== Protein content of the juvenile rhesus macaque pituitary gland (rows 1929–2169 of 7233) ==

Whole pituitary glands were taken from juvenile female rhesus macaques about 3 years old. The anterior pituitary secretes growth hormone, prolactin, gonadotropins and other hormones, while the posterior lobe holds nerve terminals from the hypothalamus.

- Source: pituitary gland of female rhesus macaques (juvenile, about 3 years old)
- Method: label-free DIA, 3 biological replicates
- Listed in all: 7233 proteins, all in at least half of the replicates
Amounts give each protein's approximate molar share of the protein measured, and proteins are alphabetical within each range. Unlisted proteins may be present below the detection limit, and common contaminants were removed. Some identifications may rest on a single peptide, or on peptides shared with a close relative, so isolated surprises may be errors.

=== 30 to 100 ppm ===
- A0A1D5Q284
- A0A1D5Q2I8
- A0A1D5Q442
- A0A1D5Q9Z0
- A0A1D5QEX4
- A0A1D5QQ74
- A0A1D5QRK1
- A0A1D5QTB6
- A0A1D5QW71
- A0A1D5R044
- A0A1D5R167
- A0A1D5R1C2
- A0A1D5R4U3
- A0A1D5R5B2
- A0A1D5R5H2
- A0A1D5RJA3
- ABCE1 (ATP-binding cassette sub-family E member 1)
- ACADS (Short-chain specific acyl-CoA dehydrogenase, mitochondrial)
- ACTL6A (Actin-like protein 6A)
- AGO2 (Protein argonaute-2)
- ARFGEF3 (ARFGEF family member 3)
- ASRGL1 (Isoaspartyl peptidase/L-asparaginase)
- ATP1A3 (Sodium/potassium-transporting ATPase subunit alpha)
- ATP9A (Phospholipid-transporting ATPase)
- CAMK2B (calcium/calmodulin-dependent protein kinase)
- CAMK2D (calcium/calmodulin-dependent protein kinase)
- CBR4 (3-oxoacyl-[acyl-carrier-protein] reductase)
- CCDC6 (Coiled-coil domain containing 6)
- CD2BP2 (CD2 cytoplasmic tail binding protein 2)
- CD38 (ADP-ribosyl cyclase/cyclic ADP-ribose hydrolase 1)
- CHCHD7 (Coiled-coil-helix-coiled-coil-helix domain-containing protein 7)
- CUL1 (Cullin 1)
- DAP (Death-associated protein 1)
- DNAJB9 (DnaJ homolog subfamily B member 9)
- DUT (Deoxyuridine 5'-triphosphate nucleotidohydrolase)
- EGK_02946 (Oxysterol-binding protein)
- EGK_06034 (ADP-ribosylation factor-like protein 2)
- EGK_07119 (Isobutyryl-CoA dehydrogenase, mitochondrial)
- EGK_08447 (MitoNEET-related protein 2)
- EGK_13027 (Synaptic vesicle membrane protein VAT-1-like protein-like protein)
- EGK_17842 (Protein unc-45 homolog A)
- EGK_18815 (Kinesin-like protein GAKIN)
- EGK_20793 (TBC1 domain family member 8B)
- EIF2S2 (Eukaryotic translation initiation factor 2 subunit 2)
- ETFDH (Electron transfer flavoprotein-ubiquinone oxidoreductase)
- F6RW81
- F6S2N2
- F6U3G9
- F6X927
- F6XVV5
- F6XY31
- F6Z628
- F7ADC4
- F7CBS4
- F7CKN8
- F7D9J7
- F7DT48
- F7F1P8
- F7G828
- F7HS46
- F7HUG4
- FERMT2 (Fermitin family homolog 2 isoform 2)
- G3BP2 (Ras GTPase-activating protein-binding protein 2)
- GALNT2 (Polypeptide N-acetylgalactosaminyltransferase)
- GFM1 (Elongation factor G, mitochondrial)
- GGCT (Gamma-glutamylcyclotransferase)
- GNAI1 (Guanine nucleotide-binding protein G(i) subunit alpha-1)
- GRN (Progranulin)
- HINT2 (Histidine triad nucleotide binding protein 2)
- HNMT (Histamine N-methyltransferase)
- HSD17B11 (Estradiol 17-beta-dehydrogenase 11)
- HTATSF1 (17S U2 SnRNP complex component HTATSF1)
- IAH1 (Isoamyl acetate-hydrolyzing esterase 1 homolog)
- ITIH4 (Inter-alpha-trypsin inhibitor heavy chain 4)
- KYAT3 (Kynurenine--oxoglutarate transaminase 3)
- LRRC57 (Leucine-rich repeat-containing protein 57)
- LUC7L (LUC7 like)
- LZIC (Protein LZIC)
- MAT2B (Methionine adenosyltransferase 2 subunit beta)
- MSRB2 (Peptide-methionine (R)-S-oxide reductase)
- MYL9 (Myosin light chain 9)
- NCKAP1 (Nck-associated protein 1)
- NDUFB1 (NADH dehydrogenase [ubiquinone] 1 beta subcomplex subunit 1)
- NEIL2 (Endonuclease 8-like 2)
- NUDT2 (Bis(5'-nucleosyl)-tetraphosphatase [asymmetrical])
- OGFOD3 (2-oxoglutarate and iron-dependent oxygenase domain-containing protein 3)
- PAK2 (non-specific serine/threonine protein kinase)
- PLCH1 (Phosphoinositide phospholipase C)
- PRKCA (Protein kinase C)
- PTBP3 (Polypyrimidine tract-binding protein 3)
- PTCD3 (Small ribosomal subunit protein mS39)
- PTGES2 (Prostaglandin E synthase 2)
- PTPN11 (Tyrosine-protein phosphatase non-receptor type)
- PTPN23 (Tyrosine-protein phosphatase non-receptor type 23)
- QPRT (Nicotinate-nucleotide pyrophosphorylase [carboxylating])
- RAB30 (Ras-related protein Rab-30)
- RHEB (GTP-binding protein Rheb)
- RNF34 (E3 ubiquitin-protein ligase RNF34)
- SCO1 (Protein SCO1 homolog, mitochondrial)
- SEC61A2 (Protein transport protein Sec61 subunit alpha isoform 2 isoform a)
- SEC62 (Translocation protein SEC62)
- SEPTIN8 (Septin)
- SERPINH1 (Serpin H1)
- SLC17A6 (Solute carrier family 17 member 6)
- SLC7A14 (Putative cationic amino acid transporter)
- SMU1 (WD40 repeat-containing protein SMU1)
- SPRYD7 (SPRY domain-containing protein 7)
- SYNGR2 (Synaptogyrin)
- TBC1D15 (TBC1 domain family member 15)
- TIAL1 (Nucleolysin TIAR)
- TIMM13 (Mitochondrial import inner membrane translocase subunit)
- TIMM9 (Mitochondrial import inner membrane translocase subunit)
- TMEM65 (Transmembrane protein 65)
- TRAPPC1 (Potassium voltage-gated channel subfamily A regulatory beta subunit 3)
- UCHL3 (Ubiquitin carboxyl-terminal hydrolase)
- UCHL5 (ubiquitinyl hydrolase 1)
- VWA2 (von Willebrand factor A domain-containing protein 2)

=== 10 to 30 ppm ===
- A0A1D5Q782
- A0A1D5Q9I3
- A0A1D5QD61
- A0A1D5QG31
- A0A1D5QL47
- A0A1D5QNC7
- A0A1D5QUY2
- A0A1D5R5I6
- A0A1D5RB34
- A0A1D5RBQ9
- A0A1D5RKV9
- A0A1D5RL55
- A0A3B0ISZ0
- AIP (peptidylprolyl isomerase)
- ALDH18A1 (Delta-1-pyrroline-5-carboxylate synthase)
- AP3M2 (AP-3 complex subunit mu-2)
- ATP6V1G1 (V-type proton ATPase subunit G)
- ATXN2L (Ataxin 2 like)
- CADM2 (Cell adhesion molecule 2)
- CAVIN2 (Caveolae associated protein 2)
- CCDC22 (Coiled-coil domain-containing protein 22)
- CFH-L (Complement factor H-like protein)
- CLNS1A (Methylosome subunit pICln)
- CSDE1 (Cold shock domain-containing protein E1)
- DAG1 (Dystroglycan 1)
- DLG1 (Disks large homolog 1)
- DNAJA1 (DnaJ homolog subfamily A member 1)
- DRG2 (Developmentally-regulated GTP-binding protein 2)
- EGK_02109 (Nidogen-1)
- EGK_04412 (Kinesin motor domain-containing protein)
- EGK_05707 (Ig-like domain-containing protein)
- EGK_11226 (Oxygen-dependent coproporphyrinogen-III oxidase, mitochondrial)
- EGK_12345 (Telomere length regulation protein TEL2 homolog)
- EGK_13603 (sn-1-specific diacylglycerol lipase ABHD11)
- EGK_16258 (Aspartylglucosaminidase)
- EGK_17531 (Disintegrin and metalloproteinase domain-containing protein 10)
- EGK_18791 (Onconeuronal antigen Ma2)
- EGK_18986 (Aspartyl/asparaginyl beta-hydroxylase)
- EGK_20242 (Hydroxyacyl-CoA dehydrogenase trifunctional multienzyme complex subunit beta)
- EIF3H (Eukaryotic translation initiation factor 3 subunit H)
- ELMOD2 (ELMO domain containing 2)
- ENDOD1 (Endonuclease domain containing 1)
- ENOPH1 (Enolase-phosphatase E1)
- EPB41L3 (Band 4.1-like protein 3)
- ESYT2 (Extended synaptotagmin-2)
- F6QXH9
- F6R5H2
- F6TG20
- F6WYP5
- F7AS65
- F7BKH1
- F7EVM9
- F7HSJ3
- FAH (Fumarylacetoacetase)
- FN3K (protein-ribulosamine 3-kinase)
- FTO (Alpha-ketoglutarate-dependent dioxygenase FTO)
- G6PC3 (Glucose-6-phosphatase)
- G7N9A1
- GBE1 (1,4-alpha-glucan-branching enzyme)
- GCC1 (GRIP and coiled-coil domain-containing protein 1)
- GFAP (Glial fibrillary acidic protein)
- GNPDA2 (Glucosamine-6-phosphate isomerase)
- GRIP1 (Glutamate receptor interacting protein 1)
- H9H523 (Ig-like domain-containing protein)
- HARS1 (Histidine--tRNA ligase, cytoplasmic)
- HCK (Tyrosine-protein kinase)
- HTRA2 (Serine protease HTRA2, mitochondrial)
- KLHL41 (BBSome complex member BBS5)
- LEMD2 (LEM domain-containing protein 2)
- LRPAP1 (LDL receptor related protein associated protein 1)
- LRRC59 (Leucine-rich repeat-containing protein 59)
- LRRK1 (Leucine-rich repeat serine/threonine-protein kinase 1)
- ME3 (Malic enzyme)
- MEST (Mesoderm specific transcript)
- MTCH1 (Mitochondrial carrier homolog 1)
- MTDH (Metadherin)
- NAAA (N-acylethanolamine-hydrolyzing acid amidase)
- NAV1 (Neuron navigator 1)
- ND1 (NADH-ubiquinone oxidoreductase chain 1)
- NOLC1 (Nucleolar and coiled-body phosphoprotein 1)
- NPHP1 (Nephrocystin-1)
- NR5A2 (NR5A2)
- NUDT16L1 (Tudor-interacting repair regulator protein)
- OSBPL2 (Oxysterol-binding protein)
- OSTF1 (Osteoclast-stimulating factor 1)
- OXR1 (Oxidation resistance protein 1)
- PBLD (Phenazine biosynthesis-like domain-containing protein)
- PDCD6IP (Programmed cell death 6-interacting protein)
- PDE12 (2',5'-phosphodiesterase 12)
- PFKL (ATP-dependent 6-phosphofructokinase)
- PRC1 (Protein regulator of cytokinesis 1)
- PSMD10 (26S proteasome non-ATPase regulatory subunit 10)
- RANBP2 (E3 SUMO-protein ligase RanBP2)
- RANBP3 (Ran-binding protein 3)
- RAP2C (Ras-related protein Rap-2)
- RDH11 (NADP-retinol dehydrogenase)
- RETSAT (All-trans-retinol 13,14-reductase)
- RPA3 (Replication protein A 14 kDa subunit)
- RPRD1B (Regulation of nuclear pre-mRNA domain-containing protein)
- RPS6KA2 (Ribosomal protein S6 kinase)
- SBDS (Ribosome maturation protein SBDS)
- SCRN2 (Secernin-2)
- SDF2L1 (SDF2L1)
- SDSL (L-serine deaminase)
- SEC23IP (SEC23-interacting protein)
- SLK (non-specific serine/threonine protein kinase)
- SMARCA2 (SWI/SNF related, matrix associated, actin dependent regulator of chromatin, subfamily a, member 2)
- SMC1A (Structural maintenance of chromosomes protein)
- SNAP91 (Clathrin coat assembly protein AP180)
- SRR (Serine racemase)
- STRBP (Spermatid perinuclear RNA-binding protein)
- STX1A (Syntaxin-1A)
- TGFBR3L (Transforming growth factor beta receptor 3 like)
- THNSL1 (Threonine synthase-like 1)
- TMEM63C (Transmembrane protein 63C)
- TOP2B (DNA topoisomerase 2)
- TRIM25 (E3 ubiquitin/ISG15 ligase TRIM25)
- TRIP10 (Thyroid hormone receptor interactor 10)
- UBE2Z (Ubiquitin-conjugating enzyme E2 Z)
- UBR4 (Ubiquitin protein ligase E3 component n-recognin 4)
- VPS13C (Vacuolar protein sorting 13 homolog C)
- YIPF3 (Protein YIPF3)
- ZADH2 (15-oxoprostaglandin 13-reductase)
- ZYX (Zyxin)